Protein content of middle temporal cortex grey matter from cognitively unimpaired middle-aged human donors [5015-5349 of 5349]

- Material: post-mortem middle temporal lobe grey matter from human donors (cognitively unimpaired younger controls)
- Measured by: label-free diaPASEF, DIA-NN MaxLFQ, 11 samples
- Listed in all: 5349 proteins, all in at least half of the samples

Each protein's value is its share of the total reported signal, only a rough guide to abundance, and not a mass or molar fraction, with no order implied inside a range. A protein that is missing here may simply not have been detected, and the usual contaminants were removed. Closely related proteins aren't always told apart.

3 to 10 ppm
AATK [Q6ZMQ8]; ABCC4 [O15439]; ABHD5 [Q8WTS1]; ACTL6A [O96019]; ADHFE1 [Q8IWW8]; ADNP [Q9H2P0]; ADPGK [Q9BRR6]; AFTPH [Q6ULP2]; ANKLE2 [Q86XL3]; ANKRD13A [Q8IZ07]; ANKRD17 [O75179]; ANO8 [Q9HCE9]; AOC3 [Q16853].
AP5Z1 [O43299]; APC2 [O95996]; ARHGAP17 [Q68EM7]; ARMC9 [Q7Z3E5]; ARNT2 [Q9HBZ2]; AS3MT [Q9HBK9]; B3GLCT [Q6Y288]; BAZ1B [Q9UIG0]; BBS2 [Q9BXC9]; BCAS2 [O75934]; BMP2K [Q9NSY1]; C1S [P09871]; C3orf38 [Q5JPI3].
CACNB2 [Q08289]; CCAR1 [Q8IX12]; CDC73 [Q6P1J9]; CEP97 [Q8IW35]; CIAO2A [Q9H5X1]; CIB1 [Q99828]; COG8 [Q96MW5]; COIL [P38432]; COL12A1 [Q99715]; COMMD8 [Q9NX08]; CPQ [Q9Y646]; CRADD [P78560]; CWF19L1 [Q69YN2].
DAB1 [O75553]; DHRS13 [Q6UX07]; DHTKD1 [Q96HY7]; DMAP1 [Q9NPF5]; DNAL1 [Q4LDG9]; DNPH1 [O43598]; DOCK11 [Q5JSL3]; DOHH [Q9BU89]; DUSP15 [Q9H1R2]; DYNLT1 [P63172]; EEPD1 [Q7L9B9]; EFHD1 [Q9BUP0]; FBXO27 [Q8NI29].
FCGBP [Q9Y6R7]; FCHO1 [O14526]; FER [P16591]; FLAD1 [Q8NFF5]; FLRT3 [Q9NZU0]; FRMPD4 [A0A590UJL7]; FUCA1 [P04066]; GALNT17 [Q6IS24]; GATB [O75879]; GGA2 [Q9UJY4]; GPN1 [Q9HCN4]; GPT [P24298]; GRAMD1B [Q3KR37].
GRAMD2B [Q96HH9]; GTF2F2 [P13984]; HEATR6 [Q6AI08]; HEXA [P06865]; HGH1 [Q9BTY7]; HLA-DRB1 [P01911]; HSCB [Q8IWL3]; HYCC1 [Q9BYI3]; HYPK [Q9NX55]; IFIT2 [P09913]; IL1RAPL1 [Q9NZN1]; IMP3 [Q9NV31]; INPP5D [Q92835].
IPO11 [Q9UI26]; ISG15 [P05161]; JMJD6 [Q6NYC1]; JMJD7 [P0C870]; KCNIP2 [Q9NS61]; KNG1 [P01042]; KPNA2 [P52292]; LMCD1 [Q9NZU5]; LRATD2 [Q96KN1]; LRBA [P50851]; MAP3K10 [Q02779]; MAP3K20 [Q9NYL2]; MAPK14 [Q16539].
MDGA1 [Q8NFP4]; MFAP1 [P55081]; MINDY2 [Q8NBR6]; MPG [P29372]; MPV17 [P39210]; MTA1 [Q13330]; MTMR14 [Q8NCE2]; NAT10 [Q9H0A0]; NOL3 [O60936]; NT5DC2 [Q9H857]; NUBP2 [Q9Y5Y2]; NUFIP2 [Q7Z417]; NXN [Q6DKJ4].
ODR4 [Q5SWX8]; ORC5 [O43913]; OSBP2 [Q969R2]; PCNP [Q8WW12]; PCNT [O95613]; PDLIM3 [Q53GG5]; PDS5A [Q29RF7]; PES1 [O00541]; PHIP [Q8WWQ0]; PLBD2 [Q8NHP8]; PLEKHA7 [A0A8V8TMS3]; PNPLA4 [P41247]; POLR1C [O15160].
POLRMT [O00411]; PPP1R3D [O95685]; PPP1R3E [Q9H7J1]; PPWD1 [Q96BP3]; PRKD1 [Q15139]; PRP4K [Q13523]; PRTFDC1 [Q9NRG1]; PSMG3 [Q9BT73]; PTDSS1 [P48651]; PTPRM [P28827]; RAB3IP [Q96QF0]; RAB40B [Q12829]; RANBP3 [Q9H6Z4].
RARS2 [Q5T160]; RASA4B [C9J798]; RAVER1 [A0A087WZ13]; RBM26 [Q5T8P6]; RBMXL1 [Q96E39]; RGN [Q15493]; RIMOC1 [A6NDU8]; RNF213 [A0A0A0MTC1]; RPAP1 [Q9BWH6]; RPS6KA4 [O75676]; SASH1 [O94885]; SATB1 [Q01826]; SCAPER [Q9BY12].
SCLY [Q96I15]; SDC2 [P34741]; SEMA4B [Q9NPR2]; SH3PXD2B [A1X283]; SHARPIN [Q9H0F6]; SLC27A2 [O14975]; SLIT1 [O75093]; SMG9 [Q9H0W8]; SMOC1 [Q9H4F8]; SMPD4 [Q9NXE4]; SNX29 [Q8TEQ0]; SOWAHA [Q2M3V2]; SPARC [P09486].
SPATS2L [Q9NUQ6]; SPCS1 [A0A5F9YFS9]; STAG2 [Q8N3U4]; STIM2 [Q9P246]; SUPT6H [Q7KZ85]; SYMPK [Q92797]; SYNJ2 [O15056]; TATDN3 [Q17R31]; TBL3 [Q12788]; THEM4 [Q5T1C6]; THOC2 [Q8NI27]; THOC6 [Q86W42]; TNS2 [Q63HR2].
TRRAP [H0Y4W2]; TTC21B [Q7Z4L5]; TTC38 [Q5R3I4]; TYW5 [A2RUC4]; UBR2 [Q8IWV8]; UBXN2B [Q14CS0]; USP30 [Q70CQ3]; VAV2 [P52735]; WDTC1 [Q8N5D0]; WWC1 [Q8IX03]; XAB2 [Q9HCS7]; XIAP [P98170]; XRCC1 [P18887].
YPEL5 [P62699]; ZC3H14 [Q6PJT7]; ZC3H18 [Q86VM9]; ZMYND8 [Q9ULU4]; ZSWIM8 [A7E2V4].

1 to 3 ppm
ACOX2 [Q99424]; ADCY6 [O43306]; AFAP1L2 [Q8N4X5]; AKT2 [P31751]; ANKRD27 [Q96NW4]; APIP [Q96GX9]; ATG4C [Q96DT6]; BCAT2 [O15382]; CACUL1 [Q86Y37]; CDK4 [P11802]; CHD2 [O14647]; CNOT11 [Q9UKZ1].
COBLL1 [Q53SF7]; COL15A1 [P39059]; CSTF2T [Q9H0L4]; DDX27 [Q96GQ7]; DDX28 [Q9NUL7]; DDX50 [Q9BQ39]; DENND6B [Q8NEG7]; DNAAF10 [Q96MX6]; DOCK2 [Q92608]; EIF5A2 [Q9GZV4]; ENC1 [O14682]; EPHA5 [P54756].
ERCC2 [P18074]; ERGIC2 [Q96RQ1]; FARP2 [O94887]; FBXL15 [Q9H469]; FBXL8 [Q96CD0]; FEM1B [Q9UK73]; FHIP2B [Q86V87]; GOLGA1 [Q92805]; GPT2 [Q8TD30]; GXYLT1 [Q4G148]; HECA [Q9UBI9]; HMG20A [Q9NP66].
HRG [P04196]; HS2ST1 [Q7LGA3]; IFT140 [Q96RY7]; ITGA3 [P26006]; ITPRID2 [P28290]; KCTD7 [Q96MP8]; KDM3B [Q7LBC6]; KIT [P10721]; KLHL3 [Q9UH77]; KLHL4 [Q9C0H6]; L3HYPDH [Q96EM0]; LAMA1 [P25391].
LARP4B [A0A8I5KVU2]; LLGL2 [Q6P1M3]; LMF1 [Q96S06]; LRRC58 [Q96CX6]; LZTR1 [Q8N653]; MAP2K3 [P46734]; MAU2 [Q9Y6X3]; MBOAT2 [Q6ZWT7]; MEN1 [O00255]; MLLT11 [Q13015]; MORC3 [Q14149]; MRPL10 [Q7Z7H8].
MSH6 [P52701]; MTAP [Q13126]; NELFA [Q9H3P2]; NIBAN1 [Q9BZQ8]; NIFK [Q9BYG3]; NOL6 [Q9H6R4]; NOP10 [Q9NPE3]; NOP9 [Q86U38]; NOSIP [Q9Y314]; NPR2 [P20594]; NR3C1 [P04150]; NSG2 [Q9Y328].
NUP188 [Q5SRE5]; OVCA2 [Q8WZ82]; PBX1 [P40424]; PDE8A [O60658]; PEAK1 [Q9H792]; PIAS1 [O75925]; PIK3C2B [O00750]; PLCB3 [Q01970]; PLRG1 [O43660]; POLDIP3 [Q9BY77]; PPHLN1 [Q8NEY8]; PPM1K [Q8N3J5].
PPP1R10 [Q96QC0]; PRORP [O15091]; PSMG2 [Q969U7]; PYCR1 [P32322]; RAB39A [Q14964]; RBBP5 [Q15291]; RBM15 [Q96T37]; RCL1 [Q9Y2P8]; RGL2 [O15211]; RPF2 [Q9H7B2]; RPP30 [P78346]; RTF2 [Q9BY42].
S100A16 [Q96FQ6]; SCPEP1 [Q9HB40]; SCRN3 [Q0VDG4]; SERPIND1 [P05546]; SETD1A [O15047]; SIPA1L2 [A0A6Q8PFQ0]; SLC12A4 [Q9UP95]; SLC25A16 [P16260]; SLIT2 [O94813]; SMARCD3 [Q6STE5]; SMG6 [Q86US8]; SMN1 [Q16637].
SNX10 [Q9Y5X0]; SNX25 [A0A494C0S0]; STX10 [O60499]; SYT13 [Q7L8C5]; TBPL1 [P62380]; TCOF1 [Q13428]; THTPA [Q9BU02]; TMEM130 [Q8N3G9]; TMEM201 [Q5SNT2]; TMEM47 [Q9BQJ4]; TMF1 [P82094]; TNFAIP2 [Q03169].
TRPM3 [Q9HCF6]; TTI1 [O43156]; TXNIP [Q9H3M7]; TYK2 [P29597]; UNC5B [Q8IZJ1]; UNC80 [Q8N2C7]; UTP4 [Q969X6]; VEZT [Q9HBM0]; WDR3 [Q9UNX4]; WDR35 [Q9P2L0]; WDR6 [Q9NNW5]; WDSUB1 [Q8N9V3].
WTAP [Q15007]; XPO6 [Q96QU8]; YEATS4 [O95619]; ZEB2 [O60315]; ZFYVE16 [Q7Z3T8].

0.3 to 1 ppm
BTAF1 [O14981]; MCC [P23508]; NKRF [A0A8I5KX72]; OTUD4 [Q01804]; PI4KB [Q9UBF8]; POP1 [Q99575]; RAB40C [Q96S21]; RFC4 [P35249]; RHOQ [P17081]; SMARCA1 [P28370]; TBC1D10A [Q9BXI6].